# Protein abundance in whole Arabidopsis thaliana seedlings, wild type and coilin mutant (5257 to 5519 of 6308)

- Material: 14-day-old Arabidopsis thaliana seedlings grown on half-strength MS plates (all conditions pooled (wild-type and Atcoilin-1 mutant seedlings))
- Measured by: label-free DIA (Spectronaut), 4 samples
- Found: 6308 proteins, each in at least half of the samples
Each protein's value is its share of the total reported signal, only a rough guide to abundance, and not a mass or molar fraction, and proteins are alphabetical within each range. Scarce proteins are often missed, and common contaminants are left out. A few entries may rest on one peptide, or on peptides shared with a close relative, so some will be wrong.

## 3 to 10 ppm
gene_name	accession	description
ABC1	Q9SBB2	Protein ABC transporter 1, mitochondrial
ABCB19	Q9LJX0	ABC transporter B family member 19
AGO2	Q9SHF3	Protein argonaute 2
AHA11	Q9LV11	ATPase 11, plasma membrane-type
AHL14	A1L4X7	AT-hook motif nuclear-localized protein 14
AHL9	O80834	AT-hook motif nuclear-localized protein 9
AHP5	Q8L9T7	Histidine-containing phosphotransfer protein 5
ALF4	Q84VX3	Aberrant root formation protein 4
AP3BA	Q9M2T1	AP3-complex subunit beta-A
APUM3	Q9ZW02	Pumilio homolog 3
ARAC4/ARAC5/ARAC1/…	Q38919	Rac-like GTP-binding protein ARAC4
ARASP2/ARASP	O23053	Probable membrane metalloprotease ARASP2, chloroplastic
ARC6	Q9FIG9	Protein ACCUMULATION AND REPLICATION OF CHLOROPLASTS 6, chloroplastic
ARID5	Q0WNR6	AT-rich interactive domain-containing protein 5
At1g03250	AT1G03250	R3H domain protein
AT1G04130.1	AT1G04130.1	
At1g06840	C0LGD7	Probable LRR receptor-like serine/threonine-protein kinase At1g06840
At1g10580	AT1G10580	Pre-mRNA-processing factor 17
At1g12200	Q9FWW9	Flavin-containing monooxygenase FMO GS-OX-like 2
At1g13820	AT1G13820	Alpha/beta-Hydrolases superfamily protein
At1g15480	Q9XI21	Pentatricopeptide repeat-containing protein At1g15480, mitochondrial
At1g16730	AT1G16730	Uncharacterized protein At1g16730
At1g22970	AT1G22970	Cyclin-D1-binding protein
At1g25420	AT1G25420	Uncharacterized protein At1g25420
At1g27100	AT1G27100	(thale cress) hypothetical protein
At1g27595	AT1G27595	Symplekin
At1g28540	AT1G28540	(thale cress) hypothetical protein
AT1G29050.1	AT1G29050.1	
At1g30070	AT1G30070	Calcyclin-binding protein
At1g33290	AT1G33290	P-loop containing nucleoside triphosphate hydrolases superfamily protein
AT1G33330.1	AT1G33330.1	
At1g48570	AT1G48570	RanBP2-type domain-containing protein
AT1G49400.1	AT1G49400.1	
At1g50570	AT1G50570	At1g50570
AT1G51850.2	AT1G51850.2	
At1g61100	AT1G61100	Disease resistance protein (TIR class)
At1g65560	AT1G65560	Zinc-binding dehydrogenase family protein
At1g66800	AT1G66800	NAD(P)-binding Rossmann-fold superfamily protein
At1g67900	Q9C9V6	BTB/POZ domain-containing protein At1g67900
At1g78860	Q9ZVA5	EP1-like glycoprotein 4
At1g78915	AT1G78915	At1g78915
At2g02570	AT2G02570	Nucleic acid binding/RNA binding protein
At2g15270	AT2G15270	PRKR-interacting protein 1
At2g25510	AT2G25510	Transmembrane protein
At2g28360	AT2G28360	SIT4 phosphatase-associated family protein
At2g29260	Q9ZW12	Tropinone reductase homolog At2g29260, chloroplastic
AT2G29720.1	AT2G29720.1	
At2g33600	AT2G33600	CRL2
At2g34810	O64745	Berberine bridge enzyme-like 16
At2g36885	AT2G36885	Expressed protein
At2g38680	AT2G38680	5'-nucleotidase
At2g44970	AT2G44970	Uncharacterized protein At2g44970
At2g45250	AT2G45250	Uncharacterized protein At2g45250
At2g45630	AT2G45630	Putative glycerate dehydrogenase
At2g46780	AT2G46780	RRM domain-containing protein
At3g01060	AT3G01060	Lysine-tRNA ligase
At3g01560	AT3G01560	Proline-rich receptor-like kinase, putative (DUF1421)
At3g01790	AT3G01790	At1g01640
At3g02710	AT3G02710	ARM repeat superfamily protein
At3g03060	AT3G03060	AAA+ ATPase domain-containing protein
At3g05230	Q9MA96	Signal peptidase complex subunit 3A
At3g06530	Q9C8Z4	Uncharacterized protein At3g06530
At3g07680	Q9S7M9	Transmembrane emp24 domain-containing protein p24beta2
At3g09800	Q84LG4	Coatomer subunit zeta-2
At3g11320/UUAT1/At5g05820	Q5XF09	Probable sugar phosphate/phosphate translocator At3g11320
At3g15110	AT3G15110	At3g15110
At3g17365	AT3G17365	S-adenosyl-L-methionine-dependent methyltransferases superfamily protein
At3g19900	AT3G19900	AT3G19900 protein
At3g20720	AT3G20720	Amino-terminal region of chorein
At3g23540	AT3G23540	Serine aminopeptidase S33 domain-containing protein
At3g23620	Q9LUG5	Ribosome production factor 2 homolog
At3g25680	AT3G25680	SLH domain protein
At3g25940	AT3G25940	DNA-directed RNA polymerase subunit
At3g26990	AT3G26990	At3g26990
At3g29010	AT3G29010	BPL/LPL catalytic domain-containing protein
At3g29760	AT3G29760	Mitochondrial import inner membrane translocase subunit TIM50
At3g33530	AT3G33530	Transducin family protein / WD-40 repeat family protein
At3g44150	AT3G44150	Expp1 protein
AT3G48050.1	AT3G48050.1	
At3g49320	AT3G49320	Metal-dependent protein hydrolase
AT3G49800.1	AT3G49800.1	
At3g53950	AT3G53950	Aldehyde oxidase GLOX
At3g59500	AT3G59500	Integral membrane HRF1 family protein
At3g60910	AT3G60910	S-adenosyl-L-methionine-dependent methyltransferases superfamily protein
At3g61690	AT3G61690	Uncharacterized protein
At3g62550	AT3G62550	Adenine nucleotide alpha hydrolases-like superfamily protein
At4g10000	AT4G10000	Thioredoxin family protein
AT4G14420.1	AT4G14420.1	
At4g15420	AT4G15420	Ubiquitin fusion degradation UFD1 family protein
AT4G17140.1	AT4G17140.1	
At4g18030	Q94EJ6	Probable methyltransferase PMT14
At4g18465	F4JRJ6	Probable pre-mRNA-splicing factor ATP-dependent RNA helicase DEAH9
At4g22690	AT4G22690	Putative cytochrome P450 protein
AT4G24370.1	AT4G24370.1	
At4g24880	AT4G24880	Snurportin-1
At4g26480	Q0WLR1	KH domain-containing protein At4g26480
At4g27120	Q94C53	DDRGK domain-containing protein 1
At4g36210	AT4G36210	Transmembrane/coiled-coil protein (DUF726)
At4g36390	Q8H0V1	CDK5RAP1-like protein
At4g36530	AT4G36530	AT4G36530 protein
At4g37920	Q84WN0	Uncharacterized protein At4g37920
AT4G39040.1	AT4G39040.1	
At4g40050	AT4G40050	Signal transducer, putative (DUF3550/UPF0682)
At5g04520	AT5G04520	3-oxoacyl-[acyl-carrier-protein] synthase-like protein
At5g09450	Q94B59	Pentatricopeptide repeat-containing protein At5g09450, mitochondrial
At5g10290	C0LGT1	Probable LRR receptor-like serine/threonine-protein kinase At5g10290
At5g10630	AT5G10630	Uncharacterized protein At5g10630
AT5G10700.1	AT5G10700.1	
At5g11700	AT5G11700	Uncharacterized protein At5g11700
At5g12240	AT5G12240	Uncharacterized protein
At5g13200	Q9LYV6	GEM-like protein 5
At5g14450	Q9LY84	GDSL esterase/lipase At5g14450
At5g15680	AT5G15680	(thale cress) hypothetical protein
At5g17510	AT5G17510	Glutamine-rich protein
At5g17840	AT5G17840	(thale cress) hypothetical protein
At5g18800	Q8LGE7	NADH dehydrogenase [ubiquinone] 1 alpha subcomplex subunit 8-B
At5g19750	AT5G19750	Peroxisomal membrane 22 kDa (Mpv17/PMP22) family protein
At5g35200	Q9LHS0	Putative clathrin assembly protein At5g35200
At5g40020	AT5G40020	Thaumatin-like protein
At5g51220	AT5G51220	Uncharacterized protein At5g51220
At5g52890	AT5G52890	AT hook motif-containing protein
AT5G64950.1	AT5G64950.1	
At5g65490	Q9LSM5	Protein ecdysoneless homolog
At5g65860	AT5G65860	Protein arginine N-methyltransferase 2
AUG4	Q8GYM3	AUGMIN subunit 4
B'GAMMA	Q8RW96	Serine/threonine protein phosphatase 2A 59 kDa regulatory subunit B' gamma isoform
BAM9	Q8VYW2	Inactive beta-amylase 9
BCA6	Q9C6F5	Beta carbonic anhydrase 6, mitochondrial
BCAT6	Q9LPM9	Branched-chain-amino-acid aminotransferase 6
BGAL5	Q9MAJ7	Beta-galactosidase 5
BHLH80	Q9C8P8	Transcription factor bHLH80
BIG1	F4JSZ5	Brefeldin A-inhibited guanine nucleotide-exchange protein 1
BZIP30	Q9SIG8	bZIP transcription factor 30
CALS10	Q9SJM0	Callose synthase 10
CAR11	Q9FIK8	Protein C2-DOMAIN ABA-RELATED 11
CASP	Q9LS42	Protein CASP
CBC2	Q9FGB1	Serine/threonine-protein kinase 52
CBSDUF1	Q67XQ0	DUF21 domain-containing protein At4g14240
CBSX6	Q8GZA4	CBS domain-containing protein CBSX6
CCR4-6	Q8VYU4	Carbon catabolite repressor protein 4 homolog 6
CDKF-1	O80345	Cyclin-dependent kinase F-1
COPT2	Q9STG2	Copper transporter 2
CPLS1	Q9SX29	ATP-dependent Clp protease adapter protein CLPS1, chloroplastic
CSD1	P24704	Superoxide dismutase [Cu-Zn] 1
CSTF77	Q8GUP1	Cleavage stimulation factor subunit 77
CURT1D	Q8LDD3	Protein CURVATURE THYLAKOID 1D, chloroplastic
CWINV6	Q8W4S6	Beta-fructofuranosidase, insoluble isoenzyme CWINV6
DELTA-ADR	Q9C744	AP-3 complex subunit delta
DGK5	Q9C5E5	Diacylglycerol kinase 5
DWF5	Q9LDU6	7-dehydrocholesterol reductase
ECT1	Q3MK94	YTH domain-containing protein ECT1
ENDO4	F4JJL0	Endonuclease 4
ERD3	Q94II3	Probable methyltransferase PMT21
FIM5	Q9FKI0	Fimbrin-5
FIS1B	Q94CK3	Mitochondrial fission 1 protein B
FKBP53	Q93ZG9	Peptidyl-prolyl cis-trans isomerase FKBP53
FTSH9	Q9FIM2	ATP-dependent zinc metalloprotease FTSH 9, chloroplastic
FTSHI2	A8MPR5	Probable inactive ATP-dependent zinc metalloprotease FTSHI 2, chloroplastic
FTSHI5	F4J3N2	Probable inactive ATP-dependent zinc metalloprotease FTSHI 5, chloroplastic
GCP2	Q9C5H9	Gamma-tubulin complex component 2
GCP3	Q9FG37	Gamma-tubulin complex component 3
GLCNAC1PUT2	O64765	UDP-N-acetylglucosamine diphosphorylase 2
GNAT9	Q8S8E7	GCN5-related N-acetyltransferase 9
GRF11	Q9S9Z8	14-3-3-like protein GF14 omicron
GT-2	Q39117	Trihelix transcription factor GT-2
HAM1	Q9FLF7	Histone acetyltransferase of the MYST family 1
HCS1	Q9SL92	Biotin--protein ligase 1, chloroplastic
HIR1	Q9FM19	Hypersensitive-induced response protein 1
HISN5B	O23346	Imidazoleglycerol-phosphate dehydratase 2, chloroplastic
HSCB	Q8L7K4	Iron-sulfur cluster co-chaperone protein HscB homolog
HY5	O24646	Transcription factor HY5
IQD31	Q8L4D8	Protein IQ-DOMAIN 31
IWS1	F4ICK8	Protein IWS1 homolog 1
KCS2/KCS20	Q5XEP9	3-ketoacyl-CoA synthase 2
KIN14N	P46875	Kinesin-like protein KIN-14N
KPHMT2	Q9M315	3-methyl-2-oxobutanoate hydroxymethyltransferase 2, mitochondrial
KUA1	Q9LVS0	Transcription factor KUA1
LDL1	Q8VXV7	Lysine-specific histone demethylase 1 homolog 1
LECRK41	O80939	L-type lectin-domain containing receptor kinase IV.1
LIL3.2	Q6NKS4	Light-harvesting complex-like protein 3 isotype 2, chloroplastic
LOX6	Q9CAG3	Lipoxygenase 6, chloroplastic
LPAT2	Q8LG50	1-acyl-sn-glycerol-3-phosphate acyltransferase 2
LSM1A	Q945P8	Sm-like protein LSM1A
LUH	O48847	Transcriptional corepressor LEUNIG_HOMOLOG
M3KE1	Q9LJD8	MAP3K epsilon protein kinase 1
matK	P56784	Maturase K
MCM5	O80786	DNA replication licensing factor MCM5
MCM7	P43299	DNA replication licensing factor MCM7
MDN1	A0A1P8AUY4	Midasin
MIOX2	O82200	Inositol oxygenase 2
ML5	Q8VWF5	Protein MEI2-like 5
MMS19	Q0WVF8	MMS19 nucleotide excision repair protein homolog
MTX1	O64471	Mitochondrial outer membrane import complex protein METAXIN
MVD2	F4JCU3	Diphosphomevalonate decarboxylase MVD2, peroxisomal
NADKC	Q0WUY1	Calmodulin calcium-dependent NAD kinase
NDB1	Q1JPL4	External alternative NAD(P)H-ubiquinone oxidoreductase B1, mitochondrial
NF-YB11	Q9ZQH2	DNA polymerase II subunit B4
NMT3	Q9C6B9	Phosphoethanolamine N-methyltransferase 3
NPF8.1	Q9M390	Protein NRT1/ PTR FAMILY 8.1
NSH3	Q8RY23	Nucleoside hydrolase 3
NSN1	Q9M8Z5	Guanine nucleotide-binding protein-like NSN1
NUP35	O04326	Nuclear pore complex protein NUP35
OBE3	Q94B71	Protein OBERON 3
OCP3	Q8H0V5	Protein OVEREXPRESSOR OF CATIONIC PEROXIDASE 3
OR	Q9FKF4	Protein ORANGE, chloroplastic
PCMP-H33	O82380	Pentatricopeptide repeat-containing protein At2g29760, chloroplastic
PCMP-H38	Q9FI80	Pentatricopeptide repeat-containing protein At5g48910
PCRK1	Q9SF86	Serine/threonine-protein kinase PCRK1
PDLP2	Q6NM73	Plasmodesmata-located protein 2
PDP3	Q9FNE4	PWWP domain-containing protein 3
PGM48	Q9LSC4	Plastoglobule-localized metallopeptidase 48, chloroplastic
PHT4;4	Q8GX78	Ascorbate transporter, chloroplastic
PIP2-3	P30302	Aquaporin PIP2-3
PIRL6	O64566	Plant intracellular Ras-group-related LRR protein 6
PPR336	Q8LE47	Small ribosomal subunit protein mS86 (rPPR1)
PQL3	Q2V4B2	PsbQ-like protein 3, chloroplastic
PRN2	Q9ZW82	Pirin-like protein 2
PRT6	F4KCC2	E3 ubiquitin-protein ligase PRT6
PYL2	O80992	Abscisic acid receptor PYL2
RAB18	P30185	Dehydrin Rab18
RER3	Q9C9Z2	Protein RETICULATA-RELATED 3, chloroplastic
RFC1	Q9C587	Replication factor C subunit 1
RH35	Q9LU46	DEAD-box ATP-dependent RNA helicase 35
RH7	Q39189	DEAD-box ATP-dependent RNA helicase 7
RPL35AC	Q9C912	Large ribosomal subunit protein eL33y
RPS15AE	Q9M0E0	Small ribosomal subunit protein uS8my
SBT2.1	Q9SA75	Subtilisin-like protease SBT2.1
SBT2.6	Q9SZV5	Subtilisin-like protease SBT2.6
SEU	Q8W234	Transcriptional corepressor SEUSS
SF1	Q9LU44	Splicing factor-like protein 1
SGR6	F4IP13	Protein SHOOT GRAVITROPISM 6
SMT3	Q94JS4	24-methylenesterol C-methyltransferase 3
SNL2	Q9LFQ3	Paired amphipathic helix protein Sin3-like 2
SRK2C	Q9M9E9	Serine/threonine-protein kinase SRK2C
STP4	Q39228	Sugar transport protein 4
SUC2	Q39231	Sucrose transport protein SUC2
SWEET11	Q9SMM5	Bidirectional sugar transporter SWEET11
SWI3B	Q84JG2	SWI/SNF complex subunit SWI3B
SYD	F4IHS2	Chromatin structure-remodeling complex protein SYD
SYP52	Q94KK7	Syntaxin-52
TAF4B	F4K4L7	Transcription initiation factor TFIID subunit 4b
TAP46	Q8LDQ4	PP2A regulatory subunit TAP46
TET3	Q9M1E7	Tetraspanin-3
TFIIB2	Q9SS44	Transcription initiation factor IIB-2
TGA2	P43273	Transcription factor TGA2
THO3	Q9FKT5	THO complex subunit 3
THY-1	Q05762	Bifunctional dihydrofolate reductase-thymidylate synthase 1
TIC21	Q9SHU7	Protein TIC 21, chloroplastic
TIC32	A2RVM0	Short-chain dehydrogenase TIC 32, chloroplastic
TIFY10B	Q9S7M2	Protein TIFY 10B
TIM22-3	Q6NKU9	Mitochondrial import inner membrane translocase subunit TIM22-3
TKPR2	Q9CA28	Tetraketide alpha-pyrone reductase 2
TMK1	P43298	Receptor protein kinase TMK1
TPS10	O80738	Probable alpha,alpha-trehalose-phosphate synthase [UDP-forming] 10
UBC1/UBC2	P25865	Ubiquitin-conjugating enzyme E2 1
UBP2	Q8W4N3	Ubiquitin carboxyl-terminal hydrolase 2
UGT80A2	Q9M8Z7	Sterol 3-beta-glucosyltransferase UGT80A2
UPF2	F4IUX6	Regulator of nonsense transcripts UPF2
VAMP713	Q9LFP1	Vesicle-associated membrane protein 713
VAMP714	Q9FMR5	Vesicle-associated membrane protein 714
WHY2	Q8VYF7	Single-stranded DNA-binding protein WHY2, mitochondrial
XI-2	Q9LKB9	Myosin-6
YSL6	Q6R3K6	Probable metal-nicotianamine transporter YSL6